## RNA binding motif protein 47 (RBM47) in Sus scrofa

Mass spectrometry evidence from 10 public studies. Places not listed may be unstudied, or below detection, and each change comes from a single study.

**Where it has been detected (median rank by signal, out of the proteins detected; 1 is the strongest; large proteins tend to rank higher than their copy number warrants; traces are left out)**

cecum [rank 410 of 3500 (1 study)]
proximal colon [rank 440 of 3500 (1 study)]
ileum [rank 490 of 3300 (1 study)]
distal colon [rank 660 of 3200 (1 study)]
jejunum [rank 770 of 3500 (1 study)]
endometrium [rank 940 of 5100 (1 study)]
pancreas [rank 1400 of 6500 (2 studies, 1300 to 1500)]
duodenum [rank 1200 of 3500 (1 study)]
IPEC-J2 cells [rank 930 of 2000 (1 study)]
IPEC-J2 cells (Sus scrofa with Salmonella enterica) [rank 1100 of 2100 (1 study)]
kidney [rank 1500 of 3300 (1 study)]
pancreatic ductal organoids [rank 2700 of 8300 (1 study)]
stomach pylorus [rank 1700 of 3000 (1 study)]
anterior pituitary cells [rank 3000 of 6400 (1 study)]
liver [rank 3100 of 5600 (1 study)]
lung [rank 3800 of 6100 (1 study)]